Parp4 Protein mono-ADP-ribosyltransferase PARP4 in Mus musculus [E9PYK3]

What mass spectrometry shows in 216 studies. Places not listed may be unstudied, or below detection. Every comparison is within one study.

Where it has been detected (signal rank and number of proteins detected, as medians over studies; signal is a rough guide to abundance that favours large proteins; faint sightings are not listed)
* kidney tubules; no. 110 of 6600 (1 study)
* mini-oocytes; no. 540 of 6000 (1 study)
* gonadal white adipose tissue; no. 330 of 1000 (1 study)
* monocytic MDSCs; no. 560 of 1900 (1 study)
* full-grown oocytes; no. 800 of 3200 (2 studies, 770 to 830)
* glomeruli; no. 1400 of 9700 (1 study)
* liver endothelial cells; no. 980 of 4100 (1 study)
* Hepa 1-6 cells; no. 1600 of 7800 (1 study)
* alveolar macrophages; no. 1200 of 4000 (1 study)
* 1-cell embryo; no. 970 of 2500 (1 study)
* kidney glomerulus; no. 1900 of 8800 (1 study)
* 2-cell embryo; no. 1000 of 2200 (1 study)
* 8-cell embryo; no. 1400 of 3900 (2 studies, 1100 to 1700)
* cortical astrocytes; no. 1900 of 6500 (1 study)
* 4-cell embryo; no. 1400 of 3600 (2 studies, 980 to 1800)
* late 2-cell embryo; no. 1700 of 5200 (2 studies, 1600 to 1700)
* late 1-cell embryo; no. 1700 of 5200 (2 studies)
* oocytes; no. 1400 of 3700 (3 studies, 1400 to 3000)
* MII oocytes; no. 1700 of 5200 (3 studies, 1500 to 1800)
* diaphragm; no. 1900 of 6100 (1 study)
* colon; no. 2100 of 7500 (5 studies, 500 to 3600)
* lung fibroblasts; no. 2000 of 7100 (1 study)
* proximal colon; no. 1900 of 5900 (1 study)
* distal colon; no. 1900 of 6000 (1 study)
* hepatocytes; no. 2200 of 7700 (2 studies, 1600 to 2800)
* ileum; no. 2000 of 6100 (1 study)
* colon epithelial cells; no. 2000 of 5800 (2 studies, 800 to 3200)
* mast cells; no. 2200 of 6600 (1 study)
* podocytes; no. 2100 of 5500 (2 studies, 1600 to 2600)
* N9 microglia; no. 2300 of 6300 (1 study)
* jejunum; no. 2700 of 7600 (2 studies, 2700 to 2800)
* intestine; no. 2400 of 6000 (4 studies, 1400 to 5200)
* paw skin; no. 2600 of 6900 (2 studies, 1600 to 3600)
* testis; no. 3000 of 8900 (2 studies, 1100 to 4800)
* bone marrow-derived macrophages; no. 2500 of 6200 (8 studies, middle half 1400 to 3500)
* soleus muscle; no. 2200 of 5000 (3 studies, 1500 to 3300)
* ML-1 cells; no. 2700 of 7000 (1 study)
* B cells; no. 2700 of 7000 (2 studies, 1300 to 4000)
* pancreatic islets; no. 3000 of 8400 (3 studies, 2700 to 3100)
* liver sinusoidal endothelial cells; no. 2700 of 6500 (1 study)
* small intestine; no. 2800 of 6900 (1 study)
* preosteoclasts; no. 2500 of 5600 (1 study)
* tendon; no. 2000 of 3600 (1 study)
* brown adipose tissue; no. 2600 of 6000 (3 studies, 2300 to 4500)
* spinal cord macrophages; no. 3100 of 8400 (1 study)
* colon epithelium (Mus musculus with Citrobacter rodentium); no. 2700 of 6300 (1 study)
* nucleus pulposus; no. 2300 of 4300 (1 study)
* lung; no. 2800 of 6300 (13 studies, middle half 2700 to 3200)
* muscle-tendon junction; no. 2100 of 3400 (1 study)
* iKras PDAC cells; no. 2600 of 5100 (1 study)
* NSC-34 cells; no. 2900 of 6300 (1 study)
* heart; no. 2500 of 4900 (7 studies, 1500 to 2900)
* lung neutrophils; no. 2300 of 4200 (1 study)
* osteoclasts; no. 2100 of 3400 (1 study)
* Hoxb8-derived macrophages; no. 2600 of 5100 (2 studies)
* right atrium; no. 2700 of 5500 (1 study)
* right ventricle; no. 2600 of 5100 (1 study)
* left atrium; no. 2700 of 5500 (1 study)
* intestinal crypts; no. 2300 of 3800 (2 studies, 1800 to 2800)
* thoracic aorta; no. 3300 of 7900 (1 study)
* activated B cells; no. 3300 of 7800 (2 studies, 2400 to 4300)
* heart left ventricle; no. 2700 of 5000 (3 studies, 1500 to 2900)
* liver; no. 2900 of 5700 (37 studies, middle half 2200 to 3500)
* large intestine; no. 3300 of 7300 (1 study)
* intestinal epithelial cells; no. 3300 of 7300 (1 study)
* gonadal white adipocytes; no. 3400 of 7600 (1 study)
* fibroblasts; no. 3500 of 7900 (1 study)
* reprogrammed hepatocytes; no. 2500 of 3800 (1 study)
* adipose tissue; no. 3200 of 6500 (1 study)
* blastocyst; no. 2900 of 5100 (2 studies, 2800 to 3100)
* pericytes; no. 2900 of 5000 (1 study)
* kidney; no. 4000 of 9200 (2 studies, 3500 to 4500)
* MutuDC cells; no. 3300 of 6400 (1 study)
* glomerulus; no. 3600 of 7400 (2 studies, 3400 to 3800)
* IMG microglial cells; no. 3700 of 7700 (2 studies, 2900 to 4600)
* γδT17 cells; no. 3300 of 6100 (1 study)
* left ventricle; no. 3100 of 5300 (2 studies, 2400 to 3900)
* dorsal root ganglion; no. 3900 of 7900 (3 studies, 3600 to 4100)
* cardiomyocytes; no. 3300 of 5800 (2 studies, 3000 to 3600)
* Th2 cells; no. 3700 of 7200 (2 studies, 3200 to 4200)
* stomach; no. 3900 of 7400 (2 studies, 3600 to 4200)
* E0771 cells; no. 3500 of 6000 (1 study)
* peritoneal mast cells; no. 3100 of 4700 (1 study)
* subcutaneous adipose tissue; no. 4300 of 8700 (1 study)
* cytotoxic T cells; no. 3700 of 6700 (4 studies, 3600 to 4200)
* visceral adipose tissue; no. 4300 of 8700 (1 study)
* peritoneal exudate cells; no. 3200 of 4700 (1 study)
* spleen; no. 3900 of 7400 (6 studies, 1600 to 4500)
* skeletal muscle; no. 3500 of 5900 (2 studies, 2000 to 5100)
* skin fibroblasts; no. 3400 of 5400 (1 study)
* immortalized bone marrow-derived macrophages; no. 3100 of 4400 (1 study)
* sciatic nerve; no. 3800 of 6700 (4 studies, 1300 to 4000)
* CD8+ T cells; no. 4100 of 7700 (5 studies, 3400 to 5300)
* C2C12 cells; no. 4000 of 7200 (1 study)
* RAW264.7 cells; no. 3500 of 5500 (2 studies, 3300 to 3800)
* cultured microglia; no. 4200 of 7000 (1 study)
* embryonic fibroblasts; no. 4100 of 6900 (10 studies, middle half 3400 to 4300)
* MIN6 cells; no. 4600 of 8300 (1 study)
* lymph node T cells; no. 4200 of 7000 (1 study)
* gonadal adipose tissue; no. 4000 of 6400 (1 study)
* mIMCD3 cells; no. 3700 of 5500 (1 study)
* CD4+ T cells; no. 4300 of 7100 (3 studies, 4300 to 4900)
* Ba/F3 cells; no. 3900 of 5700 (1 study)
* tenocytes; no. 4100 of 6200 (1 study)
* bone marrow inflammatory monocytes; no. 4200 of 6700 (1 study)
* NIH-3T3 cells; no. 4300 of 6800 (2 studies, 4100 to 4600)
* brain; no. 5300 of 10000 (2 studies, 4800 to 5900)
* thymus; no. 4800 of 7900 (2 studies, 4200 to 5400)
* BV-2 cells; no. 4900 of 8100 (1 study)
* Th17 cells; no. 4200 of 6000 (1 study)
* T cells; no. 4800 of 7400 (1 study)
* forebrain; no. 4800 of 7600 (1 study)
* muscle stem cells; no. 4700 of 6900 (1 study)
* microglia; no. 5400 of 8500 (2 studies, 5000 to 5800)
* hepatoma cells; no. 5600 of 8600 (1 study)
* pancreas; no. 5500 of 7900 (1 study)

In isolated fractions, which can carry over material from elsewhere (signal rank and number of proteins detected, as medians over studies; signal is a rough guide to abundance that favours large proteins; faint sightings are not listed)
* placenta, extracellular vesicles; no. 110 of 1200 (1 study)
* liver, extracellular vesicles; no. 130 of 1400 (1 study)
* MC3T3-E1 cells, matrix vesicles; no. 210 of 1600 (1 study)
* macrophages, ribosomes; no. 200 of 1400 (1 study)
* lung, extracellular vesicles; no. 270 of 2600 (1 study)
* brain endothelial cells, extracellular vesicles; no. 620 of 4900 (1 study)
* adipocytes, extracellular vesicles; no. 380 of 1800 (1 study)
* liver, cytoplasm; no. 1200 of 6600 (1 study)

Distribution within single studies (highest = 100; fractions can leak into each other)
* podocytes 100, glomerular endothelial cells 22, mesangial cells 13
* 8-cell embryo 100, MII oocytes 96, late 1-cell embryo 92, 4-cell embryo 89, down to blastocyst 46
* liver 100, kidney 90, brain 52
* paw skin 100, dorsal root ganglion 29, sciatic nerve 25, dorsal spinal cord 10
* fractions of 4T1 cells: small extracellular vesicles 100, 2800 g pellet 18, large extracellular vesicles 12, motile vesicles 7, down to blebbisomes 5

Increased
* primary B cells from mouse lymph nodes, activated in culture; LPS + IL-4 stimulation vs naive: 4x (n=3)
* primary B cells from mouse lymph nodes; activated vs naive: 1.8x (n=3)
* CD19+ B cells sorted from lymph nodes of adult C57BL/6 mice; LPS and IL-4 (24 h) vs naive: 2.1x (n=3)
* single pre-implantation mouse embryos; mTOR inhibitor (5 days) vs normal E4.5: 2.1x (n=4)
* cytoplasmic fraction of bone marrow cells from INR leukemic mice co-cultured with bone marrow endothelial cells; Compound 27 Elovl1 inhibitor (5 days) vs vehicle: 1.6x (n=3)
* flow-sorted bone marrow neutrophils of adult mice; Candida albicans infection (5 days) vs PBS injection: 3.4x (n=3)
* primary CD4+ T cells from mice transduced with an empty vector; CD3/CD28 activation for 48 h vs non-stimulated, empty vector: 1.6x (n=4)
* immortalized mouse embryonic fibroblasts; Clpp knockout plus Lonp1 knockdown vs control: quantified only in CLPP KO + LONP1 KD (n=3)
* immortalized mouse embryonic fibroblasts; Lonp1 siRNA knockdown vs non-targeting siRNA, both in Clpp knockout cells: quantified only in CLPP KO + LONP1 KD (n=3)
* mouse EPP2 pancreatic cancer cells with doxycycline-induced Cas9; Ctu1 knockout vs control, both with 50 nM rapamycin: 1.8x (n=5)
* mouse EPP2 pancreatic cancer cells with doxycycline-induced Cas9; Elp3 knockout vs control, both with 50 nM rapamycin: 2x (n=5)
* mouse EPP2 pancreatic cancer cells with doxycycline-induced Cas9; 50 nM rapamycin (40 h) vs DMSO in Ctu1 knockout cells: 1.8x (n=5)
* mouse EPP2 pancreatic cancer cells with doxycycline-induced Cas9; 50 nM rapamycin (40 h) vs DMSO in Elp3 knockout cells: 1.8x (n=5)
* medium conditioned for 24 h by gonadal white adipose tissue adipocytes from high-fat-diet-fed mice; medium from Atg7 knockout adipocytes vs medium from wild type adipocytes, both on high-fat diet: 1.8x (n=4)
* NP-40 soluble fraction of left ventricles of 14-17 week old mice; Rbm20 R636Q knock-in vs wild type: 1.3x (n=6)
* mini-gut organoids grown from mouse Lgr5+ intestinal stem cells in Matrigel; differentiated enterocyte-like state (Wnt inhibition with IWP-2) vs crypt-like state (Wnt stimulation with CHIR99021): 2.6x (n=3)
* mini-gut organoids grown in Matrigel from mouse Lgr5+ intestinal stem cells; differentiated (Wnt inhibition, IWP-2) vs crypt-like (Wnt stimulation, CHIR99021): 2.5x (n=3)
* kidney of adult male C57BL/6 mice; sepsis-associated acute kidney injury vs sepsis without kidney injury, both 24 h after LPS: 1.9x (n=6)
* livers of 5-week-old HyD-LIR flox/flox mice; hepatocyte-specific HyD-LIR-Venus expression (Alb-Cre) vs HyD-LIR flox/flox control without Cre: 3.1x
* livers of adult female mice after 24 h fasting; hepatocyte Tsc1 knockout with RagA GTP vs wild type: 1.3x (n=4)
* matrix vesicles isolated from extracellular matrix of MC3T3-E1 mouse osteoblast cultures; day 21 vs day 7 of osteogenic differentiation: 1.8x (n=3)
* oocyte-like cells (mini-oocytes) induced in culture from mouse embryonic stem cells vs fully grown oocytes collected from ovaries of mice; 4F mini-oocytes (day 21) vs in vivo fully grown oocytes: 1.6x (n=3)
* oocyte-like cells (mini-oocytes) induced in culture from mouse embryonic stem cells vs fully grown oocytes collected from ovaries of mice; 8F mini-oocytes (day 21) vs in vivo fully grown oocytes: 1.6x (n=3)
* purified monocytic myeloid-derived suppressor cells differentiated ex vivo from bone marrow of C57BL/6 mice vs ex vivo differentiated bone marrow-derived myeloid cells of C57BL/6 mice cultured in B16F0-MCSF conditioned medium; monocytic MDSC vs TAM: 5.4x (n=3)
* MutuDC dendritic cell line from mouse; CpG vs mock: 1.8x (n=3)
* mouse NIH-3T3 fibroblasts; valinomycin with oleic acid vs valinomycin alone: quantified only in Valinomycin + oleic acid (n=3)
* oocytes isolated from mouse ovaries; postnatal day 5 vs day 2: 3.7x (n=6)
* pancreas of mice; cerulein-induced acute pancreatitis vs sham: 1.5x (n=6)
* pancreatic islets of female mice; beta-cell Vps41 knockout vs floxed control: 2x (n=3)
* spleen of C57BL/6J mice; 4 weeks vs 1 week of age: 1.7x (n=10)

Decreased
* adipocyte-derived extracellular vesicles from epididymal white adipose tissue of male C57BL/6J mice, isolated by ultracentrifugation; obese vs lean mice, ultracentrifugation-isolated AdEVs: 2.2x (n=4)
* blastocysts from C57BL/6J female x PWK/PhJ male mice, cultured in vitro from 8-cell embryos vs full-grown oocytes of C57BL/6J female mice; blastocyst vs full-grown oocyte: 5x (n=2)
* EpCAM+ colonic epithelial cells sorted from distal colon of C57BL/6 mice; CRM12 C. rodentium-attached cells (6 dpi) vs uninfected: 1.5x (n=3)
* EpCAM+ colonic epithelial cells sorted from distal colon of C57BL/6 mice; C. rodentium-attached vs non-attached cells, CRM12 infection at 6 dpi: 1.4x (n=3)
* mouse embryonic fibroblasts and early iPSC colonies during reprogramming with Yamanaka factors; day 3 vs day 0 of reprogramming, CYLD-deficient: 2.2x (n=3)
* mouse H2.35 liver epithelial cells; 6 µM ivermectin vs infected DMSO control: 7.9x (n=3)
* liver tissue of adult male C57BL/6N mice on a chow diet; IMT vs vehicle, both on a chow diet: 2.4x (n=3)
* liver tissue of adult male C57BL/6N mice on a high-fat diet; IMT vs vehicle, both on a high-fat diet: 2.6x (n=3)
* oocytes isolated from mouse ovaries; postnatal day 21 vs day 15: 1.7x (n=6)
* mouse RAW264.7 macrophage cell line; IFN-γ and LPS (24 h) vs untreated: 2.3x (n=3, technical repeats)

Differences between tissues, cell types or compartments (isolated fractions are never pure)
* extracellular vesicles from mouse 4T1 breast cancer cells; MoVes vs small EVs: 13x lower (n=3)
* Mus musculus; dorsal spinal cord vs dorsal root ganglia: 3x lower (n=6)
* Mus musculus; kidney vs brain: 1.7x higher (n=2)
* Mus musculus; liver vs brain: 1.9x higher (n=2)
* Mus musculus nuclear extract; lung vs liver, ZT10: 2.3x higher (n=3)
* Mus musculus; podocytes vs endothelial cells: 4.2x higher (n=5)

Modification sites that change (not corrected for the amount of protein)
* S1266 phosphorylation (E9PYK3): quiescent primary lung fibroblasts from mice, grown to confluence in culture; 450 mOsm/l medium vs 350 mOsm/l control, both at 37 °C: 1.3x lower (n=2)
* S1266 phosphorylation (E9PYK3): mouse NIH3T3 cell clones stably expressing human Erk1; BVD-523 vs no inhibitor, Erk1 R84S, day 3: 2.7x lower (n=3)
* S1681 phosphorylation (E9PYK3): mouse Ba/F3 pro-B cells expressing JAK2; ruxolitinib and EPO vs EPO alone, wild-type JAK2: 1.5x lower (n=4)
* S1683 phosphorylation (E9PYK3): 3T3-L1 adipocytes differentiated in culture from fibroblasts; insulin stimulation vs no insulin, both untreated: 3.1x higher (n=4)
* S1683 phosphorylation (E9PYK3): mouse 3T3-L1 adipocytes differentiated in culture; insulin (100 nM, 10 min) vs no insulin, in control cells: 2.5x higher (n=6)
* S1683 phosphorylation (E9PYK3): mouse 3T3-L1 adipocytes differentiated in culture; insulin (100 nM, 10 min) vs no insulin, in dexamethasone-treated cells: 3x higher (n=4)
* S1683 phosphorylation (E9PYK3): mouse 3T3-L1 adipocytes differentiated in culture; insulin (100 nM, 10 min) vs no insulin, in TNF-treated cells: 2.2x higher (n=4)
* S1683 phosphorylation (E9PYK3): mouse 3T3-L1 adipocytes differentiated in culture; insulin (100 nM, 10 min) vs no insulin, in MPQ-treated cells: 2.6x higher (n=4); this study has 3 more such comparisons
* S1683 phosphorylation (E9PYK3): quiescent primary lung fibroblasts from mice, grown to confluence in culture; 450 mOsm/l medium vs 350 mOsm/l control, both at 37 °C: 1.4x lower (n=2)
* S1683 phosphorylation (E9PYK3): quiescent primary lung fibroblasts from mice, grown to confluence in culture; 32 °C vs 37 °C, both in 350 mOsm/l medium: 1.5x higher (n=2)